# TG 16:1_34:0

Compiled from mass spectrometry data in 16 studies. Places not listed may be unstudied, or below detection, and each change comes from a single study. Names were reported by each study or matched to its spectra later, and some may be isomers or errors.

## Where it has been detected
* blood plasma (Homo sapiens) — 4 studies
* liver (Mus musculus) — 2 studies
* blood serum (Bos taurus) — 1 study
* melanoma xenograft tumor (Homo sapiens with Mus musculus) — 1 study
* blood serum (Homo sapiens) — 1 study
* umbilical cord blood plasma (Homo sapiens) — 1 study
* MCF-7 cells (Homo sapiens) — 1 study
* T-47D cells (Homo sapiens) — 1 study
* feces (Homo sapiens) — 1 study
* A549 cells (Homo sapiens) — 1 study
* bone marrow-derived macrophages (Mus musculus) — 1 study
* liver tumor (Mus musculus) — 1 study
* blood plasma (Mus musculus) — 1 study
* white adipose tissue (Myotis lucifugus) — 1 study

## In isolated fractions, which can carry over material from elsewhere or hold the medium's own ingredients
* SH-SY5Y cells, endolysosomes (Homo sapiens) — 1 study

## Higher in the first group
* long-chain triglyceride ketogenic diet vs control diet, in plasma of mice bearing WM3000 human melanoma xenografts: 2.5x (n=12)
* LCT-MCT ketogenic diet vs control diet, in plasma of mice bearing WM3000 human melanoma xenografts: 2x (n=12)
* long-chain triglyceride ketogenic diet vs control diet, in plasma of mice bearing WM47 human melanoma xenografts: 4x (n=7)
* acetylated LDL preload vs untreated, in bone marrow-derived macrophages from male C57BL/6J mice: 4.4x (n=4)
* TLR2 ligand (48 h) vs untreated, in bone marrow-derived macrophages from male C57BL/6J mice: 3.1x (n=4)
* TLR3 ligand (48 h) vs untreated, in bone marrow-derived macrophages from male C57BL/6J mice: 13x (n=4)
* TLR4 ligand (48 h) vs untreated, in bone marrow-derived macrophages from male C57BL/6J mice: 41x (n=4); this study has 6 more such comparisons
* TLR2 ligand (24 h) vs untreated, in bone marrow-derived macrophages differentiated in culture from C57BL/6J mice: 1.7x (n=4)
* TLR7 ligand (24 h) vs untreated, in bone marrow-derived macrophages differentiated in culture from C57BL/6J mice: 1.6x (n=4)
* TLR9 ligand (24 h) vs untreated, in bone marrow-derived macrophages differentiated in culture from C57BL/6J mice: 1.7x (n=4)
* TLR2 ligand (48 h) vs untreated, in bone marrow-derived macrophages differentiated in culture from C57BL/6J mice: 3.8x (n=4); this study has 4 more such comparisons
* TLR2 ligand (48 h) vs untreated, wild type, in bone marrow-derived macrophages from C57BL/6J mice: 4.1x (n=4)
* TLR3 ligand (48 h) vs untreated, wild type, in bone marrow-derived macrophages from C57BL/6J mice: 5.2x (n=3)
* TLR4 ligand (48 h) vs untreated, wild type, in bone marrow-derived macrophages from C57BL/6J mice: 11x (n=4)
* TLR2 ligand (48 h) vs untreated, TRIF knockout, in bone marrow-derived macrophages from C57BL/6J mice: 3.7x (n=4); this study has 2 more such comparisons
* TLR2 ligand (48 h) vs untreated, in bone marrow-derived macrophages from C57BL/6J mice: 3.3x (n=4)
* TLR3 ligand (48 h) vs untreated, in bone marrow-derived macrophages from C57BL/6J mice: 13x (n=4)
* TLR4 ligand (48 h) vs untreated, in bone marrow-derived macrophages from C57BL/6J mice: 14x (n=4)
* TLR7 ligand (48 h) vs untreated, in bone marrow-derived macrophages from C57BL/6J mice: 13x (n=4); this study has 2 more such comparisons
* interferon-beta vs untreated, in bone marrow-derived macrophages from C57BL/6J mice, wild-type: 1.5x (n=4)
* TLR3 ligand vs untreated, in bone marrow-derived macrophages from C57BL/6J mice, wild-type: 4.1x (n=4)
* TLR4 ligand vs untreated, in bone marrow-derived macrophages from C57BL/6J mice, wild-type: 5.9x (n=4)
* TLR4 ligand plus interferon-gamma vs untreated, in bone marrow-derived macrophages from C57BL/6J mice, wild-type: 12x (n=4); this study has 3 more such comparisons
* high fat diet vs control diet, both PBS injected, in liver of adult male C57BL/6N mice: 9.3x (n=4)
* chronic 10% CCl4 vs olive oil control, in liver of adult male mice: 2.2x (n=6)
* giredestrant (2 days) vs DMSO, in human MCF-7 breast cancer cells: 1.5x (n=4)
* giredestrant (1 nM, 7 days) vs DMSO, in human MCF-7 breast cancer cells: 2x (n=4)
* palbociclib (200 nM, 7 days) vs DMSO, in human MCF-7 breast cancer cells: 1.7x (n=4)
* giredestrant plus palbociclib (7 days) vs DMSO, in human MCF-7 breast cancer cells: 3.6x (n=4)

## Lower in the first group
* doxycycline vs no doxycycline, luciferase construct, in human A549 lung cancer cells with doxycycline-inducible NRF2 shRNA and rescue construct: 1.6x (n=4)
* giredestrant plus palbociclib (7 days) vs DMSO, in human T-47D breast cancer cells: 1.8x (n=4)